== Proteome of single mononuclear hepatocytes cut from expanded FFPE mouse liver (rows 1–117 of 3282) ==

A formalin-fixed, paraffin-embedded liver section from a young adult female mouse was embedded in a hydrogel and expanded, and individual hepatocytes containing a single nucleus were excised by laser capture microdissection under image guidance. Each cell was digested on a filter tip and analysed by label-free data-independent acquisition on an Orbitrap Astral.

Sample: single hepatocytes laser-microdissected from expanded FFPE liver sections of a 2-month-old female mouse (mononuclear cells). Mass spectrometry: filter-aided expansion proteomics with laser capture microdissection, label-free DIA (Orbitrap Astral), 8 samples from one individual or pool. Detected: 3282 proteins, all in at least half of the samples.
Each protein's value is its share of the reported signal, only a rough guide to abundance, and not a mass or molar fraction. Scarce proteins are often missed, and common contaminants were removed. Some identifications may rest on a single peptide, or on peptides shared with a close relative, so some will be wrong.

{"rank": 1, "gene": "Fabp1", "protein_name": "Fatty acid-binding protein, liver", "amount (%)": 2.1, "found_in": "8/8"}
{"rank": 2, "gene": "Cps1", "protein_name": "Carbamoyl-phosphate synthase [ammonia], mitochondrial", "amount (%)": 1.6, "found_in": "8/8"}
{"rank": 3, "gene": "Gsta3", "protein_name": "Glutathione S-transferase A3", "amount (%)": 1.4, "found_in": "8/8"}
{"rank": 4, "gene": "Acaa2", "protein_name": "3-ketoacyl-CoA thiolase, mitochondrial", "amount (%)": 1.1, "found_in": "8/8"}
{"rank": 5, "gene": "Ca3", "protein_name": "Carbonic anhydrase 3", "amount (%)": 1.1, "found_in": "8/8"}
{"rank": 6, "gene": "Bhmt", "protein_name": "Betaine--homocysteine S-methyltransferase 1", "amount (%)": 1.1, "found_in": "8/8"}
{"rank": 7, "gene": "Ass1", "protein_name": "Argininosuccinate synthase", "amount (%)": 1, "found_in": "8/8"}
{"rank": 8, "gene": "Rgn", "protein_name": "Regucalcin", "amount (%)": 0.99, "found_in": "8/8"}
{"rank": 9, "gene": "Gapdh", "protein_name": "Glyceraldehyde-3-phosphate dehydrogenase", "amount (%)": 0.95, "found_in": "8/8"}
{"rank": 10, "gene": "Gstp1", "protein_name": "Glutathione S-transferase P 1", "amount (%)": 0.8, "found_in": "8/8"}
{"rank": 11, "gene": "Actb/Actg1", "protein_name": "Actin, cytoplasmic 1", "amount (%)": 0.79, "found_in": "8/8"}
{"rank": 12, "gene": "Aldob", "protein_name": "Fructose-bisphosphate aldolase B", "amount (%)": 0.72, "found_in": "8/8"}
{"rank": 13, "gene": "Akr1c6", "protein_name": "Estradiol 17 beta-dehydrogenase 5", "amount (%)": 0.71, "found_in": "8/8"}
{"rank": 14, "gene": "Ahcy", "protein_name": "Adenosylhomocysteinase", "amount (%)": 0.67, "found_in": "8/8"}
{"rank": 15, "gene": "Gstm1", "protein_name": "Glutathione S-transferase Mu 1", "amount (%)": 0.65, "found_in": "8/8"}
{"rank": 16, "gene": "Mup1", "protein_name": "Major urinary protein 1", "amount (%)": 0.61, "found_in": "8/8"}
{"rank": 17, "gene": "Ugt2b17", "protein_name": "UDP-glucuronosyltransferase 2B17", "amount (%)": 0.6, "found_in": "8/8"}
{"rank": 18, "gene": "Arg1", "protein_name": "Arginase-1", "amount (%)": 0.6, "found_in": "8/8"}
{"rank": 19, "gene": "Hpd", "protein_name": "4-hydroxyphenylpyruvate dioxygenase", "amount (%)": 0.59, "found_in": "8/8"}
{"rank": 20, "gene": "Atp5f1a", "protein_name": "ATP synthase F(1) complex subunit alpha, mitochondrial", "amount (%)": 0.58, "found_in": "8/8"}
{"rank": 21, "gene": "Adh1", "protein_name": "Alcohol dehydrogenase 1", "amount (%)": 0.56, "found_in": "8/8"}
{"rank": 22, "gene": "Aldh2", "protein_name": "Aldehyde dehydrogenase, mitochondrial", "amount (%)": 0.54, "found_in": "8/8"}
{"rank": 23, "gene": "Selenbp1", "protein_name": "Methanethiol oxidase", "amount (%)": 0.53, "found_in": "8/8"}
{"rank": 24, "gene": "Hmgcs2", "protein_name": "Hydroxymethylglutaryl-CoA synthase, mitochondrial", "amount (%)": 0.53, "found_in": "8/8"}
{"rank": 25, "gene": "Hspa5", "protein_name": "Endoplasmic reticulum chaperone BiP", "amount (%)": 0.53, "found_in": "8/8"}
{"rank": 26, "gene": "Ces3a", "protein_name": "Carboxylesterase 3A", "amount (%)": 0.51, "found_in": "8/8"}
{"rank": 27, "gene": "Eef1a1", "protein_name": "Elongation factor 1-alpha 1", "amount (%)": 0.49, "found_in": "8/8"}
{"rank": 28, "gene": "Sord", "protein_name": "Sorbitol dehydrogenase", "amount (%)": 0.48, "found_in": "8/8"}
{"rank": 29, "gene": "Atp5f1b", "protein_name": "ATP synthase F(1) complex catalytic subunit beta, mitochondrial", "amount (%)": 0.47, "found_in": "8/8"}
{"rank": 30, "gene": "Selenbp2", "protein_name": "Selenium-binding protein 2", "amount (%)": 0.46, "found_in": "8/8"}
{"rank": 31, "gene": "Idh1", "protein_name": "Isocitrate dehydrogenase [NADP] cytoplasmic", "amount (%)": 0.45, "found_in": "8/8"}
{"rank": 32, "gene": "Glud1", "protein_name": "Glutamate dehydrogenase 1, mitochondrial", "amount (%)": 0.45, "found_in": "8/8"}
{"rank": 33, "gene": "Prdx6", "protein_name": "Peroxiredoxin-6", "amount (%)": 0.44, "found_in": "8/8"}
{"rank": 34, "gene": "Prdx1", "protein_name": "Peroxiredoxin-1", "amount (%)": 0.43, "found_in": "8/8"}
{"rank": 35, "gene": "Mdh1", "protein_name": "Malate dehydrogenase, cytoplasmic", "amount (%)": 0.42, "found_in": "8/8"}
{"rank": 36, "gene": "Scp2", "protein_name": "Sterol carrier protein 2", "amount (%)": 0.42, "found_in": "8/8"}
{"rank": 37, "gene": "Aldh1a1", "protein_name": "Aldehyde dehydrogenase 1A1", "amount (%)": 0.39, "found_in": "8/8"}
{"rank": 38, "gene": "Got2", "protein_name": "Aspartate aminotransferase, mitochondrial", "amount (%)": 0.38, "found_in": "8/8"}
{"rank": 39, "gene": "Otc", "protein_name": "Ornithine transcarbamylase, mitochondrial", "amount (%)": 0.38, "found_in": "8/8"}
{"rank": 40, "gene": "Slc25a5", "protein_name": "ADP/ATP translocase 2", "amount (%)": 0.38, "found_in": "8/8"}
{"rank": 41, "gene": "Uox", "protein_name": "Uricase", "amount (%)": 0.35, "found_in": "8/8"}
{"rank": 42, "gene": "Cat", "protein_name": "Catalase", "amount (%)": 0.34, "found_in": "8/8"}
{"rank": 43, "gene": "Aldh1l1", "protein_name": "Cytosolic 10-formyltetrahydrofolate dehydrogenase", "amount (%)": 0.34, "found_in": "8/8"}
{"rank": 44, "gene": "Bckdhb", "protein_name": "2-oxoisovalerate dehydrogenase subunit beta, mitochondrial", "amount (%)": 0.33, "found_in": "7/8"}
{"rank": 45, "gene": "P4hb", "protein_name": "Protein disulfide-isomerase", "amount (%)": 0.32, "found_in": "8/8"}
{"rank": 46, "gene": "Copg1", "protein_name": "Coatomer subunit gamma-1", "amount (%)": 0.32, "found_in": "8/8"}
{"rank": 47, "gene": "Hsp90ab1", "protein_name": "Heat shock protein HSP 90-beta", "amount (%)": 0.32, "found_in": "8/8"}
{"rank": 48, "gene": "Fah", "protein_name": "Fumarylacetoacetase", "amount (%)": 0.31, "found_in": "8/8"}
{"rank": 49, "gene": "Krt8", "protein_name": "Keratin, type II cytoskeletal 8", "amount (%)": 0.31, "found_in": "8/8"}
{"rank": 50, "gene": "Ephx2", "protein_name": "Bifunctional epoxide hydrolase 2", "amount (%)": 0.3, "found_in": "8/8"}
{"rank": 51, "gene": "Inmt", "protein_name": "Indolethylamine N-methyltransferase", "amount (%)": 0.29, "found_in": "8/8"}
{"rank": 52, "gene": "Ldha", "protein_name": "L-lactate dehydrogenase A chain", "amount (%)": 0.29, "found_in": "8/8"}
{"rank": 53, "gene": "Hspd1", "protein_name": "60 kDa heat shock protein, mitochondrial", "amount (%)": 0.29, "found_in": "8/8"}
{"rank": 54, "gene": "Mat1a", "protein_name": "S-adenosylmethionine synthase isoform type-1", "amount (%)": 0.28, "found_in": "8/8"}
{"rank": 55, "gene": "Eno1", "protein_name": "Alpha-enolase", "amount (%)": 0.28, "found_in": "8/8"}
{"rank": 56, "gene": "Pygl", "protein_name": "Glycogen phosphorylase, liver form", "amount (%)": 0.28, "found_in": "8/8"}
{"rank": 57, "gene": "Dsp", "protein_name": "Desmoplakin", "amount (%)": 0.28, "found_in": "8/8"}
{"rank": 58, "gene": "Etfb", "protein_name": "Electron transfer flavoprotein subunit beta", "amount (%)": 0.28, "found_in": "8/8"}
{"rank": 59, "gene": "Mgst1", "protein_name": "Microsomal glutathione S-transferase 1", "amount (%)": 0.27, "found_in": "8/8"}
{"rank": 60, "gene": "Sardh", "protein_name": "Sarcosine dehydrogenase, mitochondrial", "amount (%)": 0.26, "found_in": "8/8"}
{"rank": 61, "gene": "Gnmt", "protein_name": "Glycine N-methyltransferase", "amount (%)": 0.26, "found_in": "8/8"}
{"rank": 62, "gene": "Zxdc", "protein_name": "Zinc finger protein ZXDC", "amount (%)": 0.26, "found_in": "8/8"}
{"rank": 63, "gene": "H2ax", "protein_name": "Histone H2AX", "amount (%)": 0.26, "found_in": "8/8"}
{"rank": 64, "gene": "Cyp2e1", "protein_name": "Cytochrome P450 2E1", "amount (%)": 0.25, "found_in": "8/8"}
{"rank": 65, "gene": "Asl", "protein_name": "Argininosuccinate lyase", "amount (%)": 0.24, "found_in": "8/8"}
{"rank": 66, "gene": "Prdx4", "protein_name": "Peroxiredoxin-4", "amount (%)": 0.24, "found_in": "8/8"}
{"rank": 67, "gene": "Pdia3", "protein_name": "Protein disulfide-isomerase A3", "amount (%)": 0.24, "found_in": "8/8"}
{"rank": 68, "gene": "Hgd", "protein_name": "Homogentisate 1,2-dioxygenase", "amount (%)": 0.23, "found_in": "8/8"}
{"rank": 69, "gene": "Pc", "protein_name": "Pyruvate carboxylase, mitochondrial", "amount (%)": 0.23, "found_in": "8/8"}
{"rank": 70, "gene": "Mdh2", "protein_name": "Malate dehydrogenase, mitochondrial", "amount (%)": 0.23, "found_in": "8/8"}
{"rank": 71, "gene": "Cyp2d10", "protein_name": "Cytochrome P450 2D10", "amount (%)": 0.23, "found_in": "8/8"}
{"rank": 72, "gene": "Hspa8", "protein_name": "Heat shock cognate 71 kDa protein", "amount (%)": 0.23, "found_in": "8/8"}
{"rank": 73, "gene": "Hsd11b1", "protein_name": "11-beta-hydroxysteroid dehydrogenase 1", "amount (%)": 0.22, "found_in": "8/8"}
{"rank": 74, "gene": "Rps8", "protein_name": "Small ribosomal subunit protein eS8", "amount (%)": 0.22, "found_in": "8/8"}
{"rank": 75, "gene": "Fbp1", "protein_name": "Fructose-1,6-bisphosphatase 1", "amount (%)": 0.22, "found_in": "8/8"}
{"rank": 76, "gene": "Acox1", "protein_name": "Peroxisomal acyl-coenzyme A oxidase 1", "amount (%)": 0.22, "found_in": "8/8"}
{"rank": 77, "gene": "Hadh", "protein_name": "Hydroxyacyl-coenzyme A dehydrogenase, mitochondrial", "amount (%)": 0.22, "found_in": "8/8"}
{"rank": 78, "gene": "Acsl1", "protein_name": "Long-chain-fatty-acid--CoA ligase 1", "amount (%)": 0.22, "found_in": "8/8"}
{"rank": 79, "gene": "Txn", "protein_name": "Thioredoxin", "amount (%)": 0.21, "found_in": "8/8"}
{"rank": 80, "gene": "H4c1", "protein_name": "Histone H4", "amount (%)": 0.21, "found_in": "8/8"}
{"rank": 81, "gene": "Ugt1a1", "protein_name": "UDP-glucuronosyltransferase 1A1", "amount (%)": 0.21, "found_in": "8/8"}
{"rank": 82, "gene": "Ephx1", "protein_name": "Epoxide hydrolase 1", "amount (%)": 0.21, "found_in": "8/8"}
{"rank": 83, "gene": "Sult2a8", "protein_name": "Sulfotransferase 2A8", "amount (%)": 0.21, "found_in": "8/8"}
{"rank": 84, "gene": "Rpl6", "protein_name": "Large ribosomal subunit protein eL6", "amount (%)": 0.21, "found_in": "8/8"}
{"rank": 85, "gene": "Krt18", "protein_name": "Keratin, type I cytoskeletal 18", "amount (%)": 0.21, "found_in": "8/8"}
{"rank": 86, "gene": "Ces1d", "protein_name": "Carboxylesterase 1D", "amount (%)": 0.2, "found_in": "8/8"}
{"rank": 87, "gene": "Hnrnpa2b1", "protein_name": "Heterogeneous nuclear ribonucleoproteins A2/B1", "amount (%)": 0.2, "found_in": "8/8"}
{"rank": 88, "gene": "Hsp90b1", "protein_name": "Endoplasmin", "amount (%)": 0.2, "found_in": "8/8"}
{"rank": 89, "gene": "Rida", "protein_name": "2-iminobutanoate/2-iminopropanoate deaminase", "amount (%)": 0.2, "found_in": "8/8"}
{"rank": 90, "gene": "Glo1", "protein_name": "Lactoylglutathione lyase", "amount (%)": 0.2, "found_in": "8/8"}
{"rank": 91, "gene": "Rpl27a", "protein_name": "Large ribosomal subunit protein uL15", "amount (%)": 0.19, "found_in": "8/8"}
{"rank": 92, "gene": "Cyp3a11", "protein_name": "Cytochrome P450 3A11", "amount (%)": 0.19, "found_in": "8/8"}
{"rank": 93, "gene": "Ces2a", "protein_name": "Pyrethroid hydrolase Ces2a", "amount (%)": 0.19, "found_in": "8/8"}
{"rank": 94, "gene": "Aldh4a1", "protein_name": "Delta-1-pyrroline-5-carboxylate dehydrogenase, mitochondrial", "amount (%)": 0.19, "found_in": "8/8"}
{"rank": 95, "gene": "Pgk1", "protein_name": "Phosphoglycerate kinase 1", "amount (%)": 0.19, "found_in": "8/8"}
{"rank": 96, "gene": "Atp5mf", "protein_name": "ATP synthase F(0) complex subunit f, mitochondrial", "amount (%)": 0.19, "found_in": "8/8"}
{"rank": 97, "gene": "Slc25a3", "protein_name": "Solute carrier family 25 member 3", "amount (%)": 0.19, "found_in": "8/8"}
{"rank": 98, "gene": "Aldh7a1", "protein_name": "Alpha-aminoadipic semialdehyde dehydrogenase", "amount (%)": 0.19, "found_in": "8/8"}
{"rank": 99, "gene": "Cyp2c29", "protein_name": "Cytochrome P450 2C29", "amount (%)": 0.19, "found_in": "8/8"}
{"rank": 100, "gene": "Haao", "protein_name": "3-hydroxyanthranilate 3,4-dioxygenase", "amount (%)": 0.18, "found_in": "8/8"}
{"rank": 101, "gene": "Rps6", "protein_name": "Small ribosomal subunit protein eS6", "amount (%)": 0.18, "found_in": "8/8"}
{"rank": 102, "gene": "Tkfc", "protein_name": "Triokinase/FMN cyclase", "amount (%)": 0.18, "found_in": "8/8"}
{"rank": 103, "gene": "Acat1", "protein_name": "Acetyl-CoA acetyltransferase, mitochondrial", "amount (%)": 0.18, "found_in": "8/8"}
{"rank": 104, "gene": "Cyp2d9", "protein_name": "Cytochrome P450 2D9", "amount (%)": 0.18, "found_in": "8/8"}
{"rank": 105, "gene": "Gstz1", "protein_name": "Maleylacetoacetate isomerase", "amount (%)": 0.18, "found_in": "8/8"}
{"rank": 106, "gene": "Ugp2", "protein_name": "UTP--glucose-1-phosphate uridylyltransferase", "amount (%)": 0.17, "found_in": "8/8"}
{"rank": 107, "gene": "Grhpr", "protein_name": "Glyoxylate reductase/hydroxypyruvate reductase", "amount (%)": 0.17, "found_in": "8/8"}
{"rank": 108, "gene": "Pah", "protein_name": "Phenylalanine-4-hydroxylase", "amount (%)": 0.17, "found_in": "8/8"}
{"rank": 109, "gene": "Rps9", "protein_name": "Small ribosomal subunit protein uS4", "amount (%)": 0.17, "found_in": "8/8"}
{"rank": 110, "gene": "Arvcf", "protein_name": "Splicing regulator ARVCF", "amount (%)": 0.17, "found_in": "8/8"}
{"rank": 111, "gene": "Ppia", "protein_name": "Peptidyl-prolyl cis-trans isomerase A", "amount (%)": 0.17, "found_in": "8/8"}
{"rank": 112, "gene": "Jup", "protein_name": "Junction plakoglobin", "amount (%)": 0.17, "found_in": "8/8"}
{"rank": 113, "gene": "Ces2e", "protein_name": "Pyrethroid hydrolase Ces2e", "amount (%)": 0.17, "found_in": "8/8"}
{"rank": 114, "gene": "Ces1f", "protein_name": "Carboxylesterase 1F", "amount (%)": 0.17, "found_in": "8/8"}
{"rank": 115, "gene": "Hadhb", "protein_name": "Trifunctional enzyme subunit beta, mitochondrial", "amount (%)": 0.16, "found_in": "8/8"}
{"rank": 116, "gene": "Aldh6a1", "protein_name": "Methylmalonate-semialdehyde/malonate-semialdehyde dehydrogenase [acylating], mitochondrial", "amount (%)": 0.16, "found_in": "8/8"}
{"rank": 117, "gene": "Csad", "protein_name": "Cysteine sulfinic acid decarboxylase", "amount (%)": 0.16, "found_in": "8/8"}

Even from one cell the list is typically hepatic: liver fatty acid-binding protein, urea cycle enzymes (Cps1, Ass1, Arg1, Otc), methionine-cycle enzymes (Bhmt, Ahcy) and several glutathione S-transferases rank near the top. Major urinary protein 1, a liver-made secreted protein, is also prominent. All eight cells were cut from one mouse.